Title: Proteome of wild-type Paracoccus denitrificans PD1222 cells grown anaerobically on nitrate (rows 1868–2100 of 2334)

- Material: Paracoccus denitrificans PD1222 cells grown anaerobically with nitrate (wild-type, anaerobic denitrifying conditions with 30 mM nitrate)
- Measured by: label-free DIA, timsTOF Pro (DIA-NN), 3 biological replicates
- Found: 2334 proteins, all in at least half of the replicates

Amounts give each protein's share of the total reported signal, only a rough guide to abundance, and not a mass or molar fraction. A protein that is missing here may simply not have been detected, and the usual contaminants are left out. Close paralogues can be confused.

rank	symbol	accession	name	share (ppm)
1868	Pden_0182	A1AYF4	RNAse Z	22
1869	Pden_2569	A1B562	ABC transporter related protein	22
1870	Pden_0523	A1AZE1	Rhodanese domain protein	22
1871	Pden_3083	A1B6M0	Putative outer membrane protein	22
1872	Pden_4152	A1B9M2	Sulfur compound chelating protein SoxZ	21
1873	Pden_3835	A1B8Q7	Uncharacterized protein	21
1874	Pden_3572	A1B7Z6	Short-chain dehydrogenase/reductase SDR	21
1875	Pden_2503	A1B4Z6	Asparaginase	21
1876	Pden_0112	A1AY85	AGS_C domain-containing protein	21
1877	Pden_3015	A1B6F4	Amino acid adenylation domain	21
1878	Pden_0939	A1B0K6	Aspartate ammonia-lyase	21
1879	ugpC	A1B9Q7	sn-glycerol-3-phosphate import ATP-binding protein UgpC	21
1880	Pden_4548	A1BAR7	Aldehyde dehydrogenase	21
1881	Pden_3938	A1B910	Histidine kinase	21
1882	dnaQ	A1B5V5	DNA polymerase III subunit epsilon	21
1883	Pden_2351	A1B4J7	Uncharacterized protein	21
1884	Pden_2619	A1B5B2	Transcriptional regulator, DeoR family	21
1885	Pden_1423	A1B1Y0	FAD-dependent pyridine nucleotide-disulfide oxidoreductase	21
1886	Pden_3894	A1B8W6	Probable succinyl-diaminopimelate desuccinylase	21
1887	Pden_0524	A1AZE2	Purine nucleoside phosphorylase	21
1888	Pden_4625	A1BAZ4	Glu/Leu/Phe/Val dehydrogenase, dimerization region	21
1889	Pden_4753	A1BBC0	Dihydrodipicolinate synthetase	21
1890	Pden_1047	A1B0W4	Carbohydrate ABC transporter substrate-binding protein, CUT1 family	21
1891	Pden_0698	A1AZW6	Multisubunit potassium/proton antiporter, PhaC subunit	21
1892	deoB	A1B469	Phosphopentomutase	21
1893	Pden_1044	A1B0W1	Glucose-methanol-choline oxidoreductase	21
1894	Pden_2960	A1B6A0	5'-deoxynucleotidase	21
1895	Pden_1491	A1B247	Transcriptional regulator, TetR family	21
1896	Pden_0442	A1AZ62	Uncharacterized protein	20
1897	Pden_4672	A1BB39	Transcriptional regulator, GntR family	20
1898	Pden_1106	A1B120	Transcriptional regulator, GntR family	20
1899	Pden_3320	A1B7A2	von Willebrand factor, type A	20
1900	Pden_4412	A1BAD2	Acyl-CoA dehydrogenase domain protein	20
1901	Pden_3555	A1B7Y1	Capsule polysaccharide biosynthesis	20
1902	Pden_0180	A1AYF2	Aldehyde dehydrogenase	20
1903	Pden_2309	A1B4F6	Peptidase S49	20
1904	Pden_4642	A1BB09	Uncharacterized protein	20
1905	Pden_4434	A1BAF4	Probable branched-chain-amino-acid aminotransferase	20
1906	Pden_2664	A1B5F7	Putative transcriptional regulator, ModE family	20
1907	Pden_3954	A1B926	Rhomboid family protein	20
1908	Pden_4174	A1B9P4	Transcriptional regulator, DeoR family	20
1909	Pden_3624	A1B847	Protein EcsC	20
1910	Pden_2182	A1B430	DUF1800 domain-containing protein	20
1911	Pden_2005	A1B3K3	AMP-dependent synthetase and ligase	20
1912	Pden_3213	A1B700	Enoyl-CoA hydratase	20
1913	Pden_4177	A1B9P7	Mannitol dehydrogenase, C-terminal domain	20
1914	Pden_1389	A1B1U6	Alcohol dehydrogenase, zinc-binding domain protein	20
1915	Pden_0723	A1AZZ1	HlyC/CorC family transporter	20
1916	Pden_4916	A1BBT2	FAD dependent oxidoreductase	20
1917	Pden_1723	A1B2S6	Uncharacterized protein	20
1918	Pden_3477	A1B7Q4	Putative transcriptional regulator, MerR family	20
1919	Pden_0535	A1AZF3	5-bromo-4-chloroindolyl phosphate hydrolysis protein	20
1920	Pden_4774	A1BBE1	Phosphonate metabolism protein PhnM	20
1921	Pden_3708	A1B8D1	DUF1330 domain-containing protein	20
1922	Pden_3108	A1B6P5	Hydrogenase accessory protein HypB	19
1923	Pden_4079	A1B9F1	Glutamyl-tRNA synthetase, class Ic	19
1924	Pden_0328	A1AYU8	Glyoxalase/bleomycin resistance protein/dioxygenase	19
1925	hutI	A1AZX8	Imidazolonepropionase	19
1926	Pden_0295	A1AYR5	Transcriptional regulator, MarR family	19
1927	Pden_2432	A1B4S5	Methylated-DNA--protein-cysteine methyltransferase	19
1928	Pden_0056	A1AY29	N-formylglutamate amidohydrolase	19
1929	Pden_1171	A1B182	TonB-dependent receptor	19
1930	Pden_5029	A1BC45	XcbB/CpsF family capsular polysaccharide biosynthesis protein	19
1931	Pden_3995	A1B967	Isoprenyl transferase	19
1932	Pden_2311	A1B4F8	Short-chain dehydrogenase/reductase SDR	19
1933	Pden_0546	A1AZG4	Monooxygenase, FAD-binding protein	19
1934	Pden_2052	A1B3Q0	Uncharacterized protein	19
1935	Pden_4596	A1BAW5	L-fuculose 1-phosphate aldolase	19
1936	Pden_3059	A1B6J6	Amidase	19
1937	dtd	A1B2U5	D-aminoacyl-tRNA deacylase	19
1938	mutM	A1BAN2	Formamidopyrimidine-DNA glycosylase	19
1939	hutH	A1AZX9	Histidine ammonia-lyase	19
1940	Pden_0503	A1AZC1	Ribose ABC transporter ATP-binding protein / fructose ABC transporter ATP-binding protein / mannose ABC transporter ATP-binding protein	19
1941	Pden_0656	A1AZS4	Phosphoadenylylsulfate reductase (Thioredoxin)	19
1942	Pden_3378	A1B7F7	Antitoxin	19
1943	Pden_4876	A1BBP2	Dihydrodipicolinate synthetase	19
1944	Pden_0187	A1AYF9	Transcriptional regulator, MarR family	19
1945	Pden_0709	A1AZX7	Formiminoglutamate deiminase	19
1946	cobQ	A1B8D6	Cobyric acid synthase	19
1947	Pden_2908	A1B648	Short-chain dehydrogenase/reductase SDR	19
1948	Pden_4167	A1B9N7	ABC transporter related protein	19
1949	Pden_4954	A1BBX0	Putative acetyltransferase protein	19
1950	Pden_3940	A1B912	Colicin V production protein	18
1951	Pden_4775	A1BBE2	Phosphonate metabolism protein	18
1952	Pden_3877	A1B8U9	Uncharacterized peroxidase-related enzyme	18
1953	Pden_1682	A1B2N5	Monosaccharide ABC transporter membrane protein, CUT2 family	18
1954	bhcD	A1B8Z0	Iminosuccinate reductase	18
1955	Pden_4397	A1BAB7	Glycolate oxidase iron-sulfur subunit	18
1956	Pden_3332	A1B7B2	Putative plasmid maintenance system antidote protein, XRE family	18
1957	Pden_4498	A1BAL8	ATPase	18
1958	Pden_0692	A1AZW0	4HBT domain-containing protein	18
1959	Pden_4473	A1BAJ3	Peptidase M23B	18
1960	Pden_2217	A1B465	Uncharacterized protein	18
1961	Pden_3724	A1B8E7	Transcriptional regulator, LuxR family	18
1962	Pden_4660	A1BB27	ABC transporter related protein	18
1963	Pden_1363	A1B1S0	Isocitrase	18
1964	Pden_4812	A1BBH9	Transcriptional regulator, ArsR family	18
1965	fdhE	A1B5W6	Protein FdhE homolog	18
1966	Pden_4082	A1B9F4	ATP-dependent DNA helicase RecG	18
1967	Pden_4149	A1B9L9	Thioredoxin SoxW	18
1968	Pden_0403	A1AZ23	Luciferase family protein	18
1969	Pden_3322	A1B7A4	Uncharacterized protein	18
1970	rlmJ	A1AZJ7	Ribosomal RNA large subunit methyltransferase J	18
1971	Pden_4014	A1B986	Dyp-type peroxidase family	18
1972	Pden_0794	A1B062	L-asparagine ABC transporter membrane protein / L-glutamine ABC transporter membrane protein / L-glutamate ABC transporter membrane protein / L-aspartate ABC transporter membrane protein	18
1973	Pden_3115	A1B6Q2	HlyC/CorC family transporter	17
1974	Pden_4117	A1B9I7	Pimeloyl-CoA biosynthesis protein BioC	17
1975	Pden_4021	A1B993	Amino acid/amide ABC transporter ATP-binding protein 2, HAAT family	17
1976	Pden_1051	A1B0W8	Aldehyde dehydrogenase (NAD(+))	17
1977	Pden_2220	A1B468	Adenosine deaminase	17
1978	ttcA	A1B0E2	tRNA-cytidine(32) 2-sulfurtransferase	17
1979	Pden_1858	A1B361	Sulfotransferase family protein	17
1980	Pden_0079	A1AY52	Two component transcriptional regulator, winged helix family	17
1981	Pden_2318	A1B4G5	HTH-type transcriptional regulator MetR	17
1982	Pden_4311	A1BA31	Transcriptional regulator, LysR family	17
1983	Pden_3622	A1B845	GCN5-related N-acetyltransferase	17
1984	Pden_2530	A1B523	DUF1636 domain-containing protein	17
1985	Pden_0942	A1B0K9	Transcriptional regulator, AsnC family	17
1986	rbsK	A1B4F5	Ribokinase	17
1987	flhR	O54014	FlhR protein	17
1988	Pden_0834	A1B0A2	Glycosyl transferase, WecB/TagA/CpsF family	17
1989	Pden_2093	A1B3U1	3-deoxy-D-manno-octulosonic acid transferase	17
1990	Pden_2053	A1B3Q1	Uncharacterized protein	17
1991	Pden_0543	A1AZG1	Dihydroneopterin aldolase	17
1992	Pden_0315	A1AYT5	Oxidoreductase domain protein	17
1993	rsmA	A1B0G4	Ribosomal RNA small subunit methyltransferase A	17
1994	Pden_3048	A1B6I5	Monooxygenase, FAD-binding protein	17
1995	Pden_3526	A1B7V2	Bac_luciferase domain-containing protein	17
1996	Pden_4398	A1BAB8	FAD linked oxidase domain protein	17
1997	Pden_3019	A1B6F8	Putative signal-transduction protein with CBS domains	16
1998	Pden_2355	A1B4K1	Putative ABC transporter periplasmic solute-binding protein	16
1999	glgB	A1BAE8	1,4-alpha-glucan branching enzyme GlgB	16
2000	Pden_4645	A1BB12	Transcriptional regulator, TetR family	16
2001	Pden_3641	A1B864	Hydroxymethylglutaryl-CoA lyase	16
2002	Pden_3248	A1B735	Regulatory protein, IclR	16
2003	Pden_0172	A1AYE4	Benzoate-CoA ligase family	16
2004	Pden_3345	A1B7C4	YjiS-like domain-containing protein	16
2005	htpX	A1AZW2	Protease HtpX homolog	16
2006	Pden_4547	A1BAR6	L-glutamine synthetase	16
2007	Pden_0210	A1AYI0	DUF1080 domain-containing protein	16
2008	Pden_3389	A1B7G8	Transcriptional regulator, GntR family	16
2009	Pden_3763	A1B8I5	Uncharacterized protein	16
2010	Pden_4694	A1BB61	FAD-dependent pyridine nucleotide-disulfide oxidoreductase	16
2011	Pden_0013	A1AXY6	Heme chaperone HemW	16
2012	Pden_1104	A1B118	4-vinyl reductase, 4VR	16
2013	Pden_3425	A1B7K2	Probable branched-chain-amino-acid aminotransferase	16
2014	Pden_1525	A1B281	Site-specific DNA-methyltransferase (adenine-specific)	16
2015	Pden_3519	A1B7U5	Phenylalanine/histidine ammonia-lyase	16
2016	Pden_3437	A1B7L4	Fumarylacetoacetate (FAA) hydrolase	16
2017	Pden_3436	A1B7L3	Peptidase M24	16
2018	Pden_1954	A1B3F2	SAM-dependent methyltransferase	16
2019	Pden_1238	A1B1E9	Murein endopeptidase K	16
2020	Pden_1312	A1B1M3	Membrane protein YkoI	16
2021	Pden_3655	A1B878	Glycosyl transferase, group 1	16
2022	Pden_4750	A1BBB7	Transcriptional regulator, LysR family	16
2023	Pden_3128	A1B6R5	Pribosyltran domain-containing protein	16
2024	Pden_4033	A1B9A5	Cell shape protein MreC	16
2025	Pden_3541	A1B7W7	Short-chain dehydrogenase/reductase SDR	16
2026	Pden_3237	A1B724	Transcriptional regulator, LysR family	16
2027	Pden_0836	A1B0A4	Beta-ketoacyl synthase	15
2028	Pden_0001	A1AXX4	Protoporphyrinogen IX oxidase	15
2029	Pden_3525	A1B7V1	ABC transporter related protein	15
2030	Pden_0644	A1AZR2	Alpha/beta-hydrolase family protein	15
2031	Pden_4652	A1BB19	Inositol-phosphate phosphatase	15
2032	Pden_4880	A1BBP6	Transcriptional regulator, LysR family	15
2033	Pden_4761	A1BBC8	Adenosylcobinamide amidohydrolase	15
2034	Pden_2856	A1B5Z6	Formate dehydrogenase alpha subunit	15
2035	Pden_3153	A1B6U0	Cupin 2, conserved barrel domain protein	15
2036	Pden_3529	A1B7V5	ABC transporter related protein	15
2037	Pden_4611	A1BAY0	Catalase	15
2038	Pden_0231	A1AYK1	Transcriptional regulator, LysR family	15
2039	Pden_0310	A1AYT0	Two component transcriptional regulator, winged helix family	15
2040	Pden_0521	A1AZD9	Heavy metal translocating P-type ATPase	15
2041	Pden_2785	A1B5S5	FxsA cytoplasmic membrane protein	15
2042	Pden_2661	A1B5F4	Beta-lactamase	15
2043	Pden_3691	A1B8B4	ABC transporter related protein	15
2044	Pden_1295	A1B1K6	Lipase/acylhydrolase, putative	15
2045	Pden_1243	A1B1F4	3-oxoacyl-[acyl-carrier-protein] synthase II	15
2046	Pden_1953	A1B3F1	PINc domain-containing protein	15
2047	Pden_1070	A1B0Y5	Regulatory protein, IclR	15
2048	Pden_4031	A1B9A3	Rhamnosyl transferase	15
2049	Pden_1007	A1B0S4	Transposase, IS5 family	15
2050	Pden_2009	A1B3K7	Sulfotransferase	15
2051	Pden_4870	A1BBN6	Transcriptional regulator, XRE family	15
2052	Pden_4012	A1B984	ATPase AAA-2 domain protein	14
2053	Pden_0478	A1AZ96	Alpha/beta hydrolase	14
2054	Pden_2668	A1B5G1	Transglycosylase SLT domain-containing protein	14
2055	Pden_0351	A1AYX1	Uncharacterized protein	14
2056	Pden_2269	A1B4B7	Alcohol dehydrogenase, zinc-binding domain protein	14
2057	Pden_1406	A1B1W3	Gamma-glutamylcyclotransferase	14
2058	Pden_4257	A1B9X7	Molybdopterin dehydrogenase, FAD-binding protein	14
2059	Pden_1739	A1B2U2	ABC polyamine/opine transporter, periplasmic substrate-binding protein	14
2060	Pden_4700	A1BB67	Cytochrome c, class II	14
2061	Pden_2035	A1B3N3	VacJ family lipoprotein	14
2062	Pden_3913	A1B8Y5	Methyltransferase type 11	14
2063	Pden_0520	A1AZD8	Lipolytic enzyme, G-D-S-L family	14
2064	Pden_2259	A1B4A7	Ribonuclease T2	14
2065	Pden_1568	A1B2C4	Bifunctional adenosylcobalamin biosynthesis protein	14
2066	Pden_4200	A1B9S0	ABC transporter related protein	14
2067	Pden_3867	A1B8T9	DedA family protein	14
2068	Pden_0708	A1AZX6	Transcriptional regulator, GntR family	14
2069	ctaG	A1BA38	Cytochrome c oxidase assembly protein CtaG	14
2070	Pden_4947	A1BBW3	YjiS-like domain-containing protein	14
2071	Pden_0888	A1B0F5	Uncharacterized protein	14
2072	Pden_1438	A1B1Z5	DNA helicase	13
2073	Pden_1287	A1B1J8	Multisubunit potassium/proton antiporter, PhaD subunit	13
2074	Pden_1185	A1B196	Delta(1)-pyrroline-2-carboxylate reductase	13
2075	Pden_1107	A1B121	Alcohol dehydrogenase GroES domain protein	13
2076	Pden_1994	A1B3J2	PepSY domain-containing protein	13
2077	Pden_0196	A1AYG8	Short-chain dehydrogenase/reductase SDR	13
2078	Pden_4405	A1BAC5	Two component, sigma54 specific, transcriptional regulator, Fis family	13
2079	Pden_4562	A1BAT1	Hemolysin-type calcium-binding region	13
2080	Pden_3968	A1B940	Yip1 domain-containing protein	13
2081	Pden_2352	A1B4J8	Histidine kinase	13
2082	Pden_1045	A1B0W2	Proline racemase	13
2083	Pden_2091	A1B3T9	Uncharacterized protein	13
2084	Pden_3439	A1B7L6	Two component transcriptional regulator, winged helix family	13
2085	Pden_3095	A1B6N2	Nickel-dependent hydrogenase, large subunit	13
2086	Pden_4104	A1B9H6	L-carnitine dehydratase/bile acid-inducible protein F	13
2087	Pden_3159	A1B6U6	Gentamicin 3'-N-acetyltransferase	13
2088	Pden_0869	A1B0D6	DUF2478 domain-containing protein	13
2089	Pden_4391	A1BAB1	Carbohydrate ABC transporter ATP-binding protein, CUT1 family	13
2090	Pden_4686	A1BB53	ABC transporter related protein	13
2091	Pden_2607	A1B5A0	Lipopolysaccharide export system protein LptC	13
2092	Pden_1108	A1B122	AMP-dependent synthetase and ligase	13
2093	Pden_3574	A1B7Z8	Amino acid/amide ABC transporter substrate-binding protein, HAAT family	13
2094	Pden_5007	A1BC23	Monooxygenase, NtaA/SnaA/SoxA family	13
2095	Pden_1072	A1B0Y7	L-glutamate-binding protein / L-aspartate-binding protein	13
2096	Pden_2353	A1B4J9	GfdT	13
2097	Pden_3474	A1B7Q1	PhoX family phosphatase	12
2098	Pden_2188	A1B436	DUF808 domain-containing protein	12
2099	Pden_3072	A1B6K9	Transcriptional regulator, GntR family	12
2100	Pden_4911	A1BBS7	Extracellular solute-binding protein	12